Homo sapiens HACD2, Very-long-chain (3R)-3-hydroxyacyl-CoA dehydratase 2 (entries 1 to 242 of 484)

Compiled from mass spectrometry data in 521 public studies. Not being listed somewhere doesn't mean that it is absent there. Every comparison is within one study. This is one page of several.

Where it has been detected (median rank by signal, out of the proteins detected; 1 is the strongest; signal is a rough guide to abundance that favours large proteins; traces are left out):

CaOV3 cells | no. 530 of 5000 (1 study)
SK-MEL-147 cells | no. 730 of 8000 (1 study)
NCI-H1975 cells | no. 740 of 7900 (1 study)
BLM cells | no. 860 of 7700 (1 study)
PEO1 cells | no. 860 of 6300 (1 study)
anterior lens capsule | no. 830 of 5500 (1 study)
jejunal enterocytes | no. 930 of 6200 (1 study)
NIH:OVCAR-3 cells | no. 900 of 4900 (1 study)
thoracic aorta | no. 1100 of 6800 (1 study)
HCT-15 cells | no. 1000 of 5400 (1 study)
glioma stem cells | no. 1200 of 7000 (3 studies, 1100 to 3700)
A549-ACE2 cells (Homo sapiens with Severe acute respiratory syndrome-related coronavirus) | no. 1100 of 5700 (1 study)
KURAMOCHI cells | no. 1000 of 5100 (1 study)
MDA-MB-435 cells | no. 660 of 2000 (1 study)
Merkel cell carcinoma xenograft tumor (Homo sapiens with Mus musculus) | no. 1600 of 11000 (1 study)
Huh7 cells (Homo sapiens with SARS coronavirus) | no. 1300 of 6500 (1 study)
iPSC-derived dopaminergic neurons | no. 1600 of 8800 (1 study)
SiHa cells (Homo sapiens with Human papillomavirus type 16) | no. 1100 of 3900 (1 study)
jejunal enteroids | no. 1500 of 6700 (1 study)
OVSAHO cells | no. 1300 of 5000 (1 study)
fibroblasts | no. 1200 of 4700 (2 studies, 1200 to 1300)
N/TERT-1 keratinocytes | no. 1600 of 6900 (1 study)
A431 cells | no. 1700 of 8000 (2 studies, 450 to 3000)
Huh7 cells (Homo sapiens with MERS coronavirus) | no. 1600 of 6900 (1 study)
glioblastoma cells | no. 1700 of 7200 (3 studies, 720 to 2400)
bronchial epithelial cells (Homo sapiens with Severe acute respiratory syndrome coronavirus 2) | no. 1500 of 5400 (1 study)
jejunal mucosa | no. 1600 of 6400 (1 study)
adipocytes | no. 1300 of 3700 (2 studies, 550 to 2000)
Huh7 cells (Homo sapiens with Severe acute respiratory syndrome coronavirus 2) | no. 1900 of 7600 (1 study)
bronchial epithelial cells (Homo sapiens with Severe acute respiratory syndrome-related coronavirus) | no. 1600 of 5400 (1 study)
liver spheroids | no. 1700 of 5900 (1 study)
22Rv1 cells | no. 1700 of 6000 (4 studies, 1200 to 3600)
iPSC-derived myoblasts | no. 1700 of 5700 (1 study)
head and neck squamous cell carcinoma tumor | no. 2100 of 9200 (1 study)
nasal epithelium ALI culture (Homo sapiens with Severe acute respiratory syndrome coronavirus 2) | no. 1500 of 4300 (1 study)
nasal epithelium ALI culture | no. 1500 of 4300 (1 study)
SK-OV-3 cells | no. 1600 of 4900 (2 studies, 900 to 2200)
keratinocytes | no. 1400 of 3900 (4 studies, 1200 to 2100)
OVCAR-3 cells | no. 2100 of 8700 (2 studies, 2000 to 2200)
bronchial epithelial cells | no. 1400 of 3600 (2 studies, 590 to 2100)
subcutaneous adipose tissue | no. 1400 of 3900 (3 studies, 980 to 2000)
CD4+ T cells | no. 2000 of 7700 (1 study)
BT-549 cells | no. 1900 of 7000 (1 study)
cultured adipocytes | no. 1800 of 6000 (1 study)
hepatocyte spheroids | no. 1300 of 3400 (2 studies, 1200 to 1500)
Huh7 cells | no. 2000 of 7400 (9 studies, middle half 1700 to 2700)
synovial membrane | no. 1900 of 7000 (1 study)
hepatocytes | no. 1500 of 4100 (5 studies, 1400 to 2100)
amnion | no. 1100 of 2100 (1 study)
BT-20 cells | no. 1800 of 6000 (2 studies, 1300 to 2300)
HaCaT cells | no. 1700 of 5400 (4 studies, 1200 to 2000)
LGG275 astrocytoma cells | no. 1700 of 5300 (1 study)
H441 cells | no. 2100 of 7600 (3 studies, 1000 to 5400)
LPS141 cells | no. 1900 of 6600 (1 study)
NB1 cells | no. 2200 of 8300 (2 studies, 2100 to 2300)
LNCaP AI cells | no. 2000 of 6700 (1 study)
OE33 cells | no. 1800 of 5500 (1 study)
BEAS-2B cells | no. 1800 of 5100 (2 studies, 1200 to 2300)
Calu-3 cells | no. 2100 of 7400 (2 studies, 2000 to 2200)
astrocytes | no. 1900 of 5600 (1 study)
A549 cells (Homo sapiens with Human adenovirus C serotype 5) | no. 1900 of 5600 (1 study)
iPSC-derived astrocytes | no. 2100 of 6800 (3 studies, 450 to 3200)
visceral adipose tissue | no. 1200 of 2400 (2 studies, 1000 to 1400)
OV231 cells | no. 2200 of 7200 (1 study)
colon goblet cells | no. 2100 of 6800 (1 study)
gastric cancer cell lines | no. 2200 of 7500 (1 study)
CD8+ CAR-T cells | no. 2100 of 6400 (1 study)
skin tumor | no. 2100 of 6500 (1 study)
NCI-H2030 cells | no. 2100 of 6200 (1 study)
IGROV1 cells | no. 1900 of 5200 (1 study)
hepatic stellate cells | no. 2100 of 6400 (1 study)
Calu-3 cells (Homo sapiens with Severe acute respiratory syndrome coronavirus 2) | no. 2300 of 7400 (4 studies, 1100 to 3600)
iPSC-derived astrocytes (Homo sapiens with JC polyomavirus) | no. 2400 of 7600 (1 study)
ES-2 cells | no. 1900 of 4800 (1 study)
mesangial cells | no. 2300 of 6800 (1 study)
neurons | no. 2100 of 5800 (1 study)
Ishikawa cells | no. 2300 of 6800 (1 study)
olfactory mucosa | no. 1600 of 3300 (1 study)
JHOC-5 cells | no. 2400 of 6900 (2 studies, 2100 to 2600)
double-positive cells | no. 2200 of 5800 (1 study)
myocardium | no. 2200 of 6000 (1 study)
Ramos cells | no. 2400 of 6800 (1 study)
SK-MEL-2 cells | no. 2300 of 6600 (1 study)
RCC4 cells | no. 2300 of 6300 (1 study)
DLD-1 cells | no. 2400 of 6800 (4 studies, 2100 to 3600)
2-cell embryo | no. 2300 of 6100 (1 study)
olfactory bulb | no. 1700 of 3300 (1 study)
MCF-7 cells | no. 2300 of 6400 (18 studies, middle half 1500 to 3300)
H4 neuroglioma cells | no. 1700 of 3500 (1 study)
NCI-H23 cells | no. 2300 of 6100 (2 studies, 1600 to 2900)
HPAC cells | no. 2300 of 6100 (1 study)
iPSC-derived midbrain progenitor cells | no. 2400 of 6700 (1 study)
telencephalic organoids | no. 2300 of 5900 (1 study)
cultured cancer cells | no. 2700 of 8300 (1 study)
KM12L4a cells | no. 2300 of 5600 (1 study)
valve interstitial cells | no. 2600 of 7600 (1 study)
HLE-B3 cells | no. 2000 of 4600 (1 study)
OKF6/TERT1 cells | no. 1900 of 4100 (1 study)
nasal mucosa | no. 1900 of 4000 (1 study)
blood neutrophils | no. 2000 of 4300 (3 studies, 1400 to 2800)
PC-3 cells | no. 2400 of 6400 (9 studies, middle half 1400 to 3100)
glioblastoma primary cells | no. 1700 of 3200 (1 study)
hTERT RPE-1 cells | no. 2600 of 7100 (1 study)
pancreatic ductal adenocarcinoma xenograft (Homo sapiens with Mus musculus) | no. 1600 of 2800 (1 study)
HPAF-II cells | no. 1800 of 3400 (2 studies, 990 to 2600)
metastatic pancreatic ductal adenocarcinoma tumor | no. 2600 of 7000 (1 study)
LNCaP cells | no. 2500 of 6300 (5 studies, 1600 to 4500)
DU145 cells | no. 2400 of 6000 (1 study)
bladder cancer cell lines | no. 2200 of 4900 (1 study)
muscle-tendon tissue | no. 1700 of 3000 (1 study)
1411H cells | no. 1400 of 2100 (1 study)
glioblastoma stem cells | no. 1700 of 2900 (2 studies, 1500 to 1900)
U251 cells | no. 2600 of 6600 (2 studies, 2400 to 2800)
HepG2 cells | no. 2700 of 7000 (16 studies, middle half 2200 to 3100)
T47D cells | no. 2500 of 5900 (3 studies, 1800 to 3000)
intestinal organoid monolayers (Homo sapiens with microbial community) | no. 2600 of 6300 (1 study)
patient-derived tumoroids | no. 2600 of 6600 (1 study)
RERF-LC-KJ cells | no. 1800 of 3300 (1 study)
astrocytes (Homo sapiens with Human immunodeficiency virus 1 with Severe acute respiratory syndrome coronavirus 2) | no. 2400 of 5600 (1 study)
SW1990 cells | no. 2700 of 7000 (1 study)
293T cells (Homo sapiens with Severe acute respiratory syndrome coronavirus 2) | no. 2800 of 7600 (1 study)
HAP1 cells | no. 2800 of 7100 (8 studies, middle half 2400 to 3500)
HFF-1 cells (Homo sapiens with Human betaherpesvirus 5) | no. 2300 of 5100 (1 study)
colon | no. 2500 of 5600 (2 studies, 1700 to 3300)
astrocytes (Homo sapiens with Severe acute respiratory syndrome coronavirus 2) | no. 2500 of 5600 (1 study)
pancreatic tumor | no. 3000 of 8200 (2 studies, 2300 to 3700)
pancreatic stellate cells | no. 2200 of 4200 (1 study)
Hs 578T cells | no. 2500 of 5800 (1 study)
Caco-2 cells (Homo sapiens with Severe acute respiratory syndrome coronavirus 2) | no. 2700 of 6300 (2 studies, 2400 to 2900)
HT-29 cells | no. 3000 of 8000 (4 studies, 2000 to 3600)
lung | no. 3300 of 9800 (2 studies, 2300 to 4300)
SEM cells | no. 3000 of 8100 (1 study)
iPSC-derived neurons | no. 2800 of 6900 (3 studies, 2600 to 5700)
cerebellum | no. 1900 of 3300 (2 studies, 1500 to 2400)
limbal epithelial stem cells | no. 2200 of 4100 (1 study)
SK-MEL-28 cells | no. 3500 of 11000 (1 study)
SW480 cells | no. 3000 of 7900 (5 studies, 1100 to 4200)
primary hepatocytes | no. 2500 of 5400 (2 studies, 2400 to 2600)
Caco-2 cells | no. 2300 of 4500 (5 studies, 940 to 3100)
MCF10A cells | no. 2900 of 7300 (4 studies, 1500 to 4800)
patient-derived glioblastoma cells | no. 2200 of 4100 (1 study)
MFM223 and MDA-MB-231 cells | no. 2800 of 6900 (1 study)
honeycomb cyst airway | no. 2000 of 3500 (1 study)
A549-ACE2 cells | no. 2600 of 5700 (3 studies, 1300 to 2800)
SNU-387 cells | no. 2700 of 6300 (2 studies, 2600 to 2800)
SKOV3-IP1 cells | no. 2700 of 6300 (1 study)
C3A cells | no. 2000 of 3400 (1 study)
NCI-H292 cells | no. 2700 of 6000 (1 study)
NCI-H660 cells | no. 3400 of 9500 (1 study)
pancreatic duct-like organoids | no. 2500 of 5000 (2 studies, 1800 to 3200)
LM2 cells | no. 3000 of 7400 (1 study)
HSMM-C3 cells | no. 2300 of 4100 (1 study)
breast | no. 3000 of 7300 (1 study)
lung adenocarcinoma cells | no. 3000 of 7100 (2 studies, 2500 to 3400)
transplanted colon organoids | no. 2900 of 6700 (1 study)
SaOS-2 cells | no. 3000 of 7000 (1 study)
hESC-derived organoids | no. 3000 of 7200 (1 study)
HCC1937 cells | no. 2300 of 4100 (1 study)
pancreatic neuroendocrine neoplasm | no. 3000 of 7000 (1 study)
temporal artery | no. 2300 of 4200 (1 study)
kidney | no. 2800 of 6400 (1 study)
SW480 and SW620 cells | no. 2200 of 3700 (1 study)
A549-ACE2 cells (Homo sapiens with Severe acute respiratory syndrome coronavirus 2) | no. 2700 of 5700 (3 studies, 1700 to 3000)
liver | no. 2500 of 4900 (14 studies, middle half 2300 to 2700)
myoblasts (Homo sapiens with Zika virus) | no. 2100 of 3300 (1 study)
293T cells | no. 3100 of 7600 (1 study)
SD-1 cells | no. 2700 of 5700 (1 study)
HEK293T cells | no. 2900 of 6400 (16 studies, middle half 2600 to 3600)
KCNR cells | no. 3400 of 8700 (1 study)
A549 cells (Homo sapiens with Influenza A virus) | no. 2700 of 5600 (3 studies, 2500 to 3200)
adipose tissue mast cells | no. 2000 of 3000 (1 study)
testis | no. 2800 of 5700 (1 study)
A2780 cells | no. 2900 of 6300 (2 studies, 1600 to 4200)
ovarian tumor | no. 3300 of 8100 (2 studies, 2600 to 4000)
prostate tumor orthograft (Homo sapiens with Mus musculus) | no. 2000 of 3000 (1 study)
HEK293 cells | no. 3100 of 7100 (21 studies, middle half 2200 to 4100)
T-ALL cells | no. 3200 of 7500 (1 study)
EBC-1 cells | no. 3100 of 7100 (1 study)
THP-1 cells | no. 2900 of 6100 (7 studies, 1400 to 3900)
skin fibroblasts | no. 2600 of 5000 (4 studies, 1200 to 4600)
Mast97 cells | no. 3500 of 8700 (1 study)
HFF-1 cells | no. 2700 of 5400 (3 studies, 1000 to 2800)
craniopharyngioma | no. 2700 of 5300 (1 study)
GAMG cells | no. 3100 of 7000 (2 studies, 3000 to 3200)
dentate gyrus | no. 2600 of 4900 (1 study)
neuroblastoma cells | no. 2300 of 3800 (1 study)
bile duct | no. 2600 of 4600 (1 study)
rectal cancer | no. 2400 of 4000 (1 study)
myoblasts | no. 2200 of 3400 (1 study)
iPSC-derived cardiomyocytes | no. 3500 of 8500 (2 studies, 3400 to 3600)
iPSC-derived cardioids | no. 2600 of 4600 (1 study)
MAST109 cells | no. 3600 of 8700 (1 study)
urothelial tumor cells | no. 2300 of 3700 (1 study)
RPE1 cells | no. 2700 of 5100 (2 studies, 2500 to 3000)
organotypic epidermis | no. 3200 of 6700 (1 study)
A549 cells | no. 3200 of 6900 (19 studies, middle half 2700 to 4100)
temporal cortex | no. 2800 of 5300 (1 study)
dermal fibroblasts | no. 2700 of 4900 (4 studies, 1700 to 3600)
BxPC-3 cells | no. 2300 of 3400 (1 study)
LX-2 cells | no. 3300 of 7300 (2 studies, 1400 to 5200)
Jurkat cells | no. 3400 of 7500 (5 studies, 1100 to 4300)
blastocyst | no. 3000 of 5800 (1 study)
HCT116 cells | no. 3200 of 6700 (13 studies, middle half 2400 to 3700)
colorectal tumor | no. 3900 of 10000 (1 study)
Panc 10.05 cells | no. 2900 of 5500 (1 study)
foreskin fibroblasts | no. 3300 of 7200 (1 study)
exocrine pancreas | no. 3000 of 5800 (2 studies, 2900 to 3100)
ME-1 cells | no. 3000 of 5800 (1 study)
KGN cells | no. 2500 of 4100 (3 studies, 2200 to 2700)
dermal lymphatic endothelial cells | no. 2700 of 4600 (1 study)
urothelial tumoroids | no. 2400 of 3800 (1 study)
MOLM-13 cells | no. 3000 of 5800 (3 studies, 2400 to 3200)
A549-hACE2 cells (Homo sapiens with Severe acute respiratory syndrome coronavirus 2) | no. 3200 of 6700 (1 study)
BE(2)-C cells | no. 3400 of 7400 (1 study)
SW620 cells | no. 3300 of 6800 (3 studies, 3000 to 4400)
QH cells | no. 2400 of 3500 (1 study)
CD4+ CAR-T cells | no. 2800 of 5100 (1 study)
N/TERT keratinocytes | no. 2700 of 4700 (1 study)
WM239A cells | no. 3400 of 7200 (1 study)
MCF7 and T47D cells | no. 3400 of 7400 (1 study)
PL-21 cells | no. 3000 of 5700 (1 study)
skin | no. 2600 of 4100 (2 studies, 1900 to 3200)
neural progenitor cells | no. 3300 of 6500 (2 studies, 2300 to 4200)
colon organoids | no. 3500 of 7500 (1 study)
A549-hACE2 cells | no. 3300 of 6700 (1 study)
microglia | no. 3500 of 7200 (1 study)
MIA PaCa-2 cells | no. 3200 of 6100 (9 studies, middle half 2200 to 3400)
prostate cancer cells | no. 3800 of 8400 (2 studies, 3300 to 4200)
OV81.2 cells | no. 3500 of 7200 (1 study)
proximal tubular epithelial cells | no. 3300 of 6400 (1 study)
ARPE-19 cells | no. 3400 of 6600 (2 studies, 3100 to 3700)
PLB-985 cells | no. 3200 of 5900 (1 study)
U2OS cells | no. 3200 of 5800 (8 studies, middle half 2000 to 3200)
diffuse intrinsic pontine glioma cells | no. 2600 of 3800 (1 study)
iPSC-derived cardiac cells | no. 3400 of 6800 (1 study)
pericytes | no. 3400 of 6500 (1 study)
RKO cells | no. 3600 of 7300 (3 studies, 2500 to 4200)
midbrain organoids | no. 3300 of 6300 (1 study)
AC16 cells | no. 3400 of 6500 (2 studies)
RH36 cells | no. 2800 of 4300 (1 study)
LS174T cells | no. 3300 of 6000 (1 study)
cancer cell lines | no. 3400 of 6600 (1 study)